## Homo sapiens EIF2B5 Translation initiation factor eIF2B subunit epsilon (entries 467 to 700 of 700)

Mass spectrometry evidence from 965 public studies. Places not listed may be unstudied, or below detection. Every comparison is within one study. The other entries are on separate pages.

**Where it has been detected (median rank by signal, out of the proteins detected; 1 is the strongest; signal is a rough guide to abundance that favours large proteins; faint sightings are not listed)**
- RPTEC/TERT1 cells | no. 2300 of 4000 (1 study)
- thoracic aorta | no. 3100 of 6800 (1 study)
- low-grade serous ovarian carcinoma cell lines | no. 2700 of 5500 (1 study)
- blood neutrophils | no. 2500 of 4500 (2 studies, 2500 to 2600)
- induced regulatory T cells | no. 2200 of 3500 (1 study)
- embryoid bodies | no. 3200 of 7200 (1 study)
- left ventricle | no. 2800 of 5600 (4 studies, 1200 to 3200)
- HPAF-II cells | no. 2600 of 4900 (1 study)
- heart left ventricle | no. 3100 of 6800 (2 studies, 2600 to 3600)
- cerebral organoids | no. 3000 of 6500 (6 studies, 1700 to 4300)
- endometrium | no. 2400 of 4000 (1 study)
- 451Lu cells | no. 2400 of 4000 (1 study)
- carotid atherosclerotic plaque | no. 2500 of 4400 (1 study)
- HEK293T cells (Homo sapiens with Severe acute respiratory syndrome coronavirus 2) | no. 2700 of 5200 (1 study)
- Capan-2 cells | no. 2600 of 4900 (1 study)
- AsPC-1 cells | no. 2800 of 5300 (2 studies, 2600 to 2900)
- iPSC-derived midbrain dopaminergic neurons | no. 3100 of 6800 (2 studies, 2600 to 3600)
- AML blasts | no. 2900 of 5800 (2 studies, 2800 to 3000)
- choroid plexus organoids | no. 3000 of 6300 (1 study)
- IGROV1 cells | no. 2700 of 5200 (1 study)
- ChiPS4 cells | no. 2400 of 3900 (1 study)
- SCaBER cells | no. 2800 of 5400 (1 study)
- HPAC cells | no. 3000 of 6100 (1 study)
- urothelial cells (Homo sapiens with BK polyomavirus) | no. 3300 of 7500 (1 study)
- hippocampus | no. 2800 of 5300 (1 study)
- HLE-B3 cells | no. 2600 of 4600 (1 study)
- liver metastasis | no. 3200 of 7000 (1 study)
- HFF-1 cells (Homo sapiens with Human betaherpesvirus 5) | no. 2800 of 5100 (1 study)
- coronary artery smooth muscle cells | no. 2400 of 3800 (1 study)
- jejunal enterocytes | no. 3000 of 6200 (1 study)
- MEL202 R625G-DEG cells | no. 3500 of 7900 (1 study)
- SKM-1 cells | no. 3000 of 6000 (1 study)
- iPSC-derived astrocytes | no. 3200 of 6800 (4 studies, 2600 to 4700)
- liver | no. 2700 of 4900 (13 studies, middle half 2200 to 3000)
- A1847 cells | no. 2600 of 4400 (1 study)
- HCC1937 cells | no. 2500 of 4100 (1 study)
- OCI-Ly1 cells | no. 3500 of 7900 (1 study)
- colon cancer cells | no. 3100 of 6100 (1 study)
- SEM cells | no. 3500 of 8100 (1 study)
- CD4+CCR6+ T cells | no. 2800 of 5000 (1 study)
- foreskin fibroblasts | no. 3400 of 7200 (1 study)
- urothelial tumor cells | no. 2400 of 3700 (1 study)
- colorectal tumor | no. 3600 of 8000 (2 studies, 3400 to 3800)
- ovarian carcinoma | no. 2700 of 4400 (1 study)
- astrocytes | no. 2800 of 4800 (2 studies, 2100 to 3500)
- A549-ACE2 cells | no. 3000 of 5700 (3 studies, 2900 to 3400)
- kidney tubular epithelial cells | no. 3900 of 9200 (1 study)
- cortical organoids | no. 2800 of 4900 (3 studies, 2600 to 3300)
- renal proximal tubular epithelial cells | no. 3500 of 7500 (1 study)
- temporal cortex | no. 2900 of 5300 (1 study)
- A549-ACE2 cells (Homo sapiens with Severe acute respiratory syndrome coronavirus 2) | no. 3000 of 5700 (3 studies, 2900 to 3300)
- induced hepatocytes | no. 3100 of 5900 (1 study)
- pancreatic duct-like organoids | no. 2900 of 5200 (2 studies, 2300 to 3500)
- aortic smooth muscle cells | no. 2900 of 5300 (1 study)
- pluripotent stem cells | no. 3000 of 5600 (1 study)
- midbrain organoids | no. 3200 of 6300 (1 study)
- cultured adipocytes | no. 3100 of 6000 (1 study)
- SW1990 cells | no. 3400 of 7000 (1 study)
- MDA-MB-415 cells | no. 2600 of 4000 (1 study)
- entorhinal cortex | no. 2800 of 4800 (1 study)
- SiHa cells (Homo sapiens with Human papillomavirus type 16) | no. 2600 of 3900 (1 study)
- HMC3 cells | no. 3700 of 8100 (2 studies, 3200 to 4200)
- QH cells | no. 2500 of 3500 (1 study)
- renal proximal tubular epithelial cells (Homo sapiens with BK polyomavirus) | no. 3600 of 7500 (1 study)
- pancreatic neuroendocrine neoplasm | no. 3400 of 7000 (1 study)
- frontal cortex | no. 2500 of 3700 (1 study)
- A549-ACE2 cells (Homo sapiens with Severe acute respiratory syndrome-related coronavirus) | no. 3100 of 5700 (1 study)
- SK-HEP-1 cells | no. 2500 of 3600 (1 study)
- iPSC-derived cardiomyocyte differentiation culture | no. 2800 of 4400 (1 study)
- right atrial appendage | no. 2600 of 3900 (1 study)
- myocardium | no. 3300 of 6000 (1 study)
- skin | no. 2700 of 4200 (4 studies, 2000 to 3100)
- Hep3B2.1-7 cells | no. 3400 of 6600 (1 study)
- CD34+ hematopoietic stem/progenitor cells | no. 3600 of 7000 (1 study)
- substantia nigra | no. 3100 of 5200 (1 study)
- PNT1A cells | no. 3100 of 5300 (1 study)
- testis | no. 3200 of 5700 (1 study)
- peripheral blood AML blasts | no. 3200 of 5500 (1 study)
- ovarian clear cell carcinoma cells | no. 3400 of 6100 (1 study)
- A-498 cells | no. 3700 of 7400 (1 study)
- MD55A3 cells | no. 3800 of 7700 (1 study)
- nasal epithelium ALI culture (Homo sapiens with Severe acute respiratory syndrome coronavirus 2) | no. 2800 of 4300 (1 study)
- RPE1 cells | no. 3100 of 5100 (2 studies, 2500 to 3700)
- nasal epithelium ALI culture | no. 2900 of 4300 (1 study)
- pelvis bone marrow | no. 3200 of 5500 (1 study)
- neural progenitor cells | no. 3800 of 7300 (3 studies, 2000 to 3800)
- peripheral blood leukocytes | no. 2800 of 4100 (1 study)
- pancreatic stroma | no. 3200 of 5300 (1 study)
- KMS-34 cells | no. 3000 of 4700 (1 study)
- head and neck squamous cell carcinoma tumor | no. 4300 of 9200 (1 study)
- peripheral blood mononuclear cells | no. 3500 of 6100 (4 studies, 3000 to 3800)
- colon | no. 3100 of 4600 (4 studies, 1600 to 3600)
- TIG-3 cells | no. 3700 of 6700 (1 study)
- H9 embryonic stem cells | no. 3100 of 4600 (1 study)
- double-positive cells | no. 3400 of 5800 (1 study)
- soleus muscle | no. 3500 of 5800 (1 study)
- brain organoids (Homo sapiens with Oropouche virus) | no. 3300 of 5200 (1 study)
- prefrontal cortex | no. 4200 of 8500 (1 study)
- BT-20 cells | no. 3600 of 6000 (2 studies, 2400 to 4700)
- mesenchymal stem cells | no. 3900 of 7200 (2 studies, 3100 to 4700)
- neurons | no. 3500 of 5800 (1 study)
- kidney tubulointerstitium | no. 3800 of 6800 (1 study)
- Huh7 xenograft tumor (Homo sapiens with Mus musculus) | no. 3100 of 4400 (1 study)
- high-grade glioma | no. 3100 of 4600 (1 study)
- mobilized peripheral blood CD34+ cells | no. 4200 of 8300 (1 study)
- LS174T cells | no. 3600 of 6000 (1 study)
- cerebral cortex | no. 3600 of 5600 (3 studies, 2400 to 4400)
- brain | no. 3200 of 4700 (3 studies, 2400 to 3400)
- SNU-423 cells | no. 3900 of 6600 (1 study)
- telencephalic organoids | no. 3700 of 5900 (1 study)
- HaCaT cells (Homo sapiens with Human alphaherpesvirus 1) | no. 3600 of 5800 (1 study)
- stem cell-derived cerebral organoids | no. 3600 of 5600 (1 study)
- colon mucosa | no. 3400 of 4900 (1 study)
- leukemic stem/progenitor cells | no. 4300 of 7800 (1 study)
- luminal progenitor cells | no. 3800 of 5800 (1 study)
- astrocytes (Homo sapiens with Severe acute respiratory syndrome coronavirus 2) | no. 3800 of 5600 (1 study)
- THP-1 macrophages (Homo sapiens with Vaccinia virus) | no. 4300 of 7200 (1 study)
- HFFF2 cells (Homo sapiens with Human betaherpesvirus 5) | no. 4200 of 6800 (1 study)
- hESC-derived organoids | no. 4400 of 7200 (1 study)
- white matter | no. 4400 of 6900 (1 study)
- proximal tubular epithelial cells | no. 4200 of 6400 (1 study)
- PEO1 cells | no. 4200 of 6300 (1 study)
- OV231 cells | no. 4700 of 7200 (1 study)
- HFFF2 cells | no. 4600 of 6700 (1 study)
- hippocampal graft (Homo sapiens with Mus musculus) | no. 5000 of 7600 (1 study)
- mammary xenograft tumor (Homo sapiens with Mus musculus) | no. 5600 of 8100 (1 study)

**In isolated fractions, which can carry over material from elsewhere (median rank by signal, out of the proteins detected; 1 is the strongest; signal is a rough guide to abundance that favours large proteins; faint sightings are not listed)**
- HT-1197 cells, amyloid fraction | no. 440 of 1500 (1 study)
- SHEP21N cells, membranes | no. 760 of 3200 (1 study)
- Huh7 cells, cytoplasm | no. 1000 of 5700 (1 study)
- HEK293 cells, polysome fractions 11-20 | no. 670 of 2300 (1 study)
- HEK293 cells, cytosol | no. 930 of 3500 (1 study)
- fibroblasts, cytosol (Homo sapiens with Murine respirovirus) | no. 1200 of 5900 (1 study)
- IMR-90 cells, insoluble fraction | no. 1400 of 7300 (1 study)
- fibroblasts, cytosol | no. 1300 of 6100 (1 study)
- MDA-MB-231 cells, cytosol | no. 1200 of 4200 (1 study)
- SK-N-BE(2)-C cells, plasma membrane | no. 1300 of 4900 (1 study)
- foreskin fibroblasts, cytoplasm | no. 1400 of 5900 (1 study)
- rhabdomyosarcoma cells, membranes | no. 1300 of 4500 (1 study)
- HEK293F cells, cytoplasm | no. 1600 of 5700 (1 study)
- BLaER1 cells, chromatin | no. 1400 of 4800 (1 study)
- K562 cells, NP-40-soluble fraction | no. 1600 of 5400 (1 study)

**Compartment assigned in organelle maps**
- cytosol | NCI-H727 cells, THP-1 cells, iNeurons

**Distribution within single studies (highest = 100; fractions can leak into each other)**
- SK-BR-3 cells 100, HCC1937 cells 69, HCC1954 cells 69, HCC70 cells 66, down to BT-549 cells 49
- liver sinusoidal endothelial cells 100, hepatocytes 70, hepatic stellate cells 62, Kupffer cells 15
- HT-29 cells 100, induced pluripotent stem cells 99, RKO cells 55
- SET-2 cells 100, HEL92.1.7 cells 93, Kasumi-1 cells 89, HL-60 cells 85, down to SKM-1 cells 43
- COR-L24 cells 100, TT cells 66, KYSE-270 cells 57, SU.86.86 cells 42
- K562 cells 100, Jurkat cells 86, NCI-H1975 cells 84, SK-MEL-147 cells 83, down to NCI-H2030 cells 47
- PANC-1 cells 100, MIA PaCa-2 cells 87, Panc 10.05 cells 65, AsPC-1 cells 56, down to SW1990 cells 38
- OVSAHO cells 100, CaOV3 cells 96, KURAMOCHI cells 75, JHOC-5 cells 75, down to IGROV1 cells 40
- fractions of MDA-MB-231 cells: small extracellular vesicles 100, blebbisomes 85, motile vesicles 64, large extracellular vesicles 50

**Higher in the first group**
- primary B cells isolated from human peripheral blood and cultured | EBV infection (4 days) vs uninfected | 1.3-fold (n=3)
- human Calu-3 cells | SARS-CoV-2 infection (24 h) vs mock | 1.6-fold (n=3)
- human HEK293T cells | OX40L overexpression vs wild type | quantified only in OX40L cells (n=4)
- human hiPSC-derived Ngn2-induced neurons vs human hiPSCs | Ngn2-induced neurons (18 days) vs hiPSCs | 1.5-fold (n=2)
- human iPSC-derived cells carrying doxycycline-inducible NGN2, cultured feeder-free | day 7 of neuronal induction vs undifferentiated iPSCs | 1.9-fold (n=3)
- human iPSC-derived cells carrying doxycycline-inducible NGN2, cultured feeder-free | day 14 of neuronal induction vs undifferentiated iPSCs | 1.8-fold (n=3)
- human iPSC-derived cardiomyocytes | day 60 vs day 5 of maturation, cTnC D65A mutant | 1.9-fold (n=3)
- human KOLF2.1J iPSCs differentiated into neurons in culture | day 21 of neuronal differentiation vs undifferentiated iPSCs | 1.5-fold (n=5)
- human KOLF2.1J iPSCs differentiated into neurons in culture | day 28 of neuronal differentiation vs undifferentiated iPSCs | 1.6-fold (n=5)
- human NGN3-inducible iPSC-derived neurons (NGN3m line) differentiated in culture | day 5 vs day 0 of doxycycline-induced NGN3 differentiation | 1.6-fold (n=3)
- immortalized human KM155C25 skeletal muscle satellite cells | differentiation day 4 (96 h) vs proliferating myoblasts (day -1) | 1.4-fold (n=3)
- human high-grade serous ovarian cancer cells | BCL2 inhibitor (72 h) vs DMSO | 2-fold (n=3)
- human RD embryonal rhabdomyosarcoma cells | STAU1 knockdown vs control | 1.9-fold (n=3)
- primary human umbilical vein endothelial cells (HUVEC) | 1 mM glyoxal (48 h) vs untreated | 1.8-fold (n=4)

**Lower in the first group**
- primary human brain astrocytes cultured from healthy cortical tissue | HIV-1 and SARS-CoV-2 co-infection vs mock | 1.4-fold (n=3)
- human neocortex-derived neuroepithelial stem cell cultures | 60 days of differentiation vs undifferentiated stem cells | 3-fold (n=3)
- human neocortex-derived neuroepithelial stem cell cultures | 90 days of differentiation vs undifferentiated stem cells | 2.6-fold (n=3)
- microdissected parenchymal regions of pancreas from pancreatic ductal adenocarcinoma patients | neoplastic parenchyma vs histologically healthy acinar parenchyma | 2.7-fold (n=9)
- human HCT116 colorectal cancer cells | CSC-enriched spheroids in serum-free 3D culture vs adherent parental cells in serum-containing medium | 2.5-fold (n=3)
- mitoplasts from human HEK293 cells | ATPAF1, ATPAF2 and FMC1 triple knockout vs wild type | 1.5-fold (n=2)
- human HEK293T cells | chronic heat stress 39 °C for 4 days vs 37 °C, wild type | 1.6-fold (n=3)
- H9 human embryonic stem cells differentiating into induced neurons by NGN2 induction | day 1 vs day 0 of neuronal differentiation | 1.3-fold (n=2)
- H9 human embryonic stem cells differentiating into induced neurons by NGN2 induction | day 8 vs day 0 of neuronal differentiation | 1.6-fold (n=2)
- H9 human embryonic stem cells differentiating into induced neurons by NGN2 induction | day 10 vs day 0 of neuronal differentiation | 1.3-fold (n=2)
- human Ff-I01 iPSCs differentiated into hepatocyte-like cells in 2D culture | day 13 of differentiation vs day 0 iPSCs | 1.4-fold (n=3)
- human Ff-I01 iPSCs differentiated into hepatocyte-like cells in 2D culture | day 17 of differentiation vs day 0 iPSCs | 1.9-fold (n=2)
- human K029A melanoma cells | chronic BRAF-inhibitor resistant vs parental, both DMSO-treated | 1.9-fold (n=3)
- formalin-fixed paraffin-embedded pancreas tissue from people | acinar cell carcinoma vs normal | 1.8-fold (n=9)
- formalin-fixed paraffin-embedded pancreas tissue from people | pancreatoblastoma vs normal | 2-fold (n=9)
- formalin-fixed paraffin-embedded pancreas tissue from people | pancreatic ductal adenocarcinoma vs normal | 2.2-fold (n=9)
- laser-microdissected cells from formalin-fixed prostate tissue of a patient with signet ring cell carcinoma | signet ring carcinoma cells vs non-cancerous epithelial cells | 1.9-fold (n=3)
- human ReNcell neural stem cells differentiated into neurons | day 8 vs day 0 of neuronal induction, 2D culture | 1.3-fold (n=2)
- human ReNcell neural stem cells differentiated into neurons | day 18 vs day 0 of neuronal induction, 2D culture | 1.3-fold (n=2)
- human SH-SY5Y neuroblastoma cells | retinoic acid (7 days) vs vehicle | quantified only in vehicle 7 d (n=3)
- human SH-SY5Y neuroblastoma cells | differentiated vs undifferentiated, wild type | 1.5-fold (n=3)
- human SH-SY5Y neuroblastoma cells | retinoic acid in 10% FBS for 6 days vs undifferentiated | 1.5-fold (n=3)
- human SKOV3-IP1 ovarian cancer cells | 500 nM decitabine vs untreated | 1.8-fold (n=3)
- patient-derived SU-DIPGXIII diffuse midline glioma cells | FB23-2 (8 µM, 24 h) vs DMSO | quantified only in DMSO control (n=3)
- culture supernatant of human U937 cells | TNF plus Smac mimetic plus IDN-6556 (3 h) vs untreated | 2.3-fold (n=4)
- tissue-engineered human veins | reconditioning with whole blood vs decellularized | 1.6-fold (n=15)

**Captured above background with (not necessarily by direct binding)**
- anti-V5 pull-downs from human COV318 ovarian cancer cells | V5-CT45 pull-down vs V5 alone | quantified only in COV318 V5-CT45 (n=3)
- BioID streptavidin pull-downs of BirA*-GR from human Flp-In T-REx 293 cells vs streptavidin pull-downs of BirA* control from human Flp-In T-REx 293 cells | BirA*-GR pull-down vs BirA* alone, both vehicle-treated | 5.3-fold (n=2)
- anti-HA pull-downs from human foreskin fibroblasts infected with Toxoplasma gondii | GRA35-HA pull-down vs untagged control pull-down | quantified only in GRA35-HA (n=4)
- anti-IGF2BP3 or control IgG immunoprecipitates from human HCT116 cells | anti-IGF2BP3 pull-down vs control IgG, DMSO vehicle | quantified only in IGF2BP3 DMSO (n=3)
- anti-IGF2BP3 or control IgG immunoprecipitates from human HCT116 cells | anti-IGF2BP3 pull-down with RNase wash vs control IgG, DMSO vehicle | quantified only in IGF2BP3 DMSO RNase (n=3)
- anti-HA immunoprecipitates from human HEK293 cells stably expressing GFP or HA-tagged mouse iRhom2 | wild-type iRhom2-3xHA pull-down vs GFP control | quantified only in wild-type iRhom2 (n=3)
- anti-HA pull-downs from human HEK293 cells | P44L HA-N-MYC pull-down vs control pull-down | 4.4-fold (n=2)
- APEX2 proximity-labelling streptavidin pull-downs from human HEK293 Flp-In T-REx cells | APEX2-ULK1 vs APEX2 alone, both with FIP200 siRNA | 2.8-fold (n=3)
- GFP-Trap pull-downs from human HEK293T cells transiently expressing split-Venus constructs | ARL6IP1 homodimer (V1-ARL6IP1/V2-ARL6IP1) pull-down vs Venus control | 2-fold (n=3)
- anti-AAK1 immunoprecipitates from human hTERT RPE1 cells | anti-AAK1 IP from wild-type vs AAK1 knockout cells | 6.6-fold (n=4)
- centrosome-bait immunoprecipitates from iPSC-derived human neural stem cells (day 15) | CDK5RAP2 pull-down vs no-antibody control, DMSO-treated | quantified only in CDK5RAP2 DMSO (n=4)
- centrosome-bait immunoprecipitates from iPSC-derived human neural stem cells (day 15) | CDK5RAP2 pull-down vs no-antibody control, both nocodazole-treated | quantified only in CDK5RAP2 nocodazole (n=4)
- centrosome-bait immunoprecipitates from iPSC-derived human neurons (day 40) | CDK5RAP2 pull-down vs no-antibody control | quantified only in CDK5RAP2 (n=4)
- immunoprecipitates from human JJN3 myeloma cells | anti-DCAF1 pull-down vs IgG pull-down, VPR08 (300)-treated cells | quantified only in DCAF1 VPR08 300 (n=3)
- StcE E447D mucin pull-downs from human K562 leukemia cell lysate vs human K562 leukemia cell lysate | StcE E447D pull-down vs unenriched lysate | 8.9-fold (n=3)
- RNA pull-downs from differentiated primary human skeletal muscle myotubes | TMEM9B-AS1 RNA pull-down vs negative control RNA pull-down | quantified only in TMEM9B-AS1 RNA (n=3)
- anti-V5 pull-downs from human OVCAR5 ovarian cancer cells | V5-CT45 pull-down vs V5 alone | quantified only in OVCAR5 V5-CT45 (n=3)
- streptavidin pull-downs from patient-derived glioblastoma culture U3047MG | endocytosed biotinylated capture vs control capture, hypoxia | quantified only in Endocytosed hypoxia (n=3)
- anti-HSP27 immunoprecipitations from human PC-3 prostate cancer cells | HSP27 immunoprecipitation vs beads-only control | 3.6-fold (n=3)
- streptavidin pull-downs of APEX-biotinylated proteins from tetracycline-induced human U2OS cells under sodium arsenate stress | G3BP1-APEX vs NES-APEX pull-down, both with QUMA-1 and arsenate stress | 2-fold (n=4)
- APEX2 proximity-labelling streptavidin pull-downs from human U2OS Flp-In T-REx cells expressing mitochondria-anchored FRB-FIS1 | APEX2-ULK1 wild type vs APEX2 alone, both tethered to mitochondria | 3.2-fold (n=3)

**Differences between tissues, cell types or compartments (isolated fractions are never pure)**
- archival FFPE triple-negative breast cancer tissue, laser-microdissected cellular neighborhoods | immune-enriched vs tumor-enriched cellular neighborhood | 1.6-fold lower (n=4)
- Homo sapiens CD4+ T cells | nucleus vs cytosol, resting cells | 3.9-fold lower (n=3)
- Homo sapiens CD4+ T cells | membrane/organelle fraction vs cytosol, resting cells | 3.4-fold lower (n=3)
- cortical brain tissue of healthy adult humans | isolated cerebral vessels vs bulk cortical tissue | 2.4-fold higher (n=4)
- Homo sapiens | HCT116 vs HCT15 cells, both with BSA vehicle | 1.5-fold lower (n=6)
- Homo sapiens HEK293F cells | nuclear fraction vs cytoplasmic fraction | 5.1-fold lower (n=4)
- Homo sapiens | HUVECs vs iPSCs | 1.9-fold higher (n=3)
- Homo sapiens | hiPS cells vs HEK293 cells, both carrying inducible KRAB-dCas9 | 1.7-fold lower (n=3)
- extracellular vesicles from conditioned medium of human Jurkat cells | 30,000 g pellet vs 10,000 g pellet | 1.9-fold lower (n=3)
- extracellular vesicles from conditioned medium of human Jurkat cells | 100,000 g pellet vs 10,000 g pellet | 2.2-fold lower (n=3)
- Homo sapiens | RKO cells vs iPSCs | 1.8-fold lower (n=3)

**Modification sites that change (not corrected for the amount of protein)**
- K108 acetylation (Q13144): human HAP1 cells | HDAC3 knockout with catalytically inactive HDAC3 vs wild type | 1.3-fold lower (n=3)
- S27 phosphorylation (Q13144): human PANC-1 pancreatic carcinoma cells | vvDD-IL2 vaccinia virus infection vs mock | 4.8-fold higher (n=4)
- S544 phosphorylation (Q13144): human 59M ovarian cancer cells | CT45 siRNA vs control siRNA, untreated | 1.8-fold lower (n=4)
- S544 phosphorylation (Q13144): human Jurkat T cells | activation for 15 min vs unstimulated | 2.6-fold higher (n=3)
- S544 phosphorylation (Q13144): human Jurkat T cells | activation for 6 h vs unstimulated | 2.4-fold higher (n=3)
- S544 phosphorylation (Q13144): human Jurkat T cells | activation for 18 h vs unstimulated | 2.9-fold higher (n=3)
- S544 phosphorylation (Q13144): human retinal pigment epithelial cells | USP7 inhibitor (4 h) vs untreated | 1.4-fold lower (n=2)
- S544 phosphorylation (Q13144): human retinal pigment epithelial cells | okadaic acid vs untreated | 1.7-fold lower (n=3)
- S544 phosphorylation (Q13144): differentiated human SGBS adipocytes at day 12 | 2 µM rosiglitazone vs solvent control | 5.9-fold higher (n=4)
- S717 phosphorylation (Q13144): human retinal pigment epithelial cells | okadaic acid vs untreated | 1.4-fold lower (n=3)
- S718 phosphorylation (Q13144): human retinal pigment epithelial cells | okadaic acid vs untreated | 1.4-fold lower (n=3)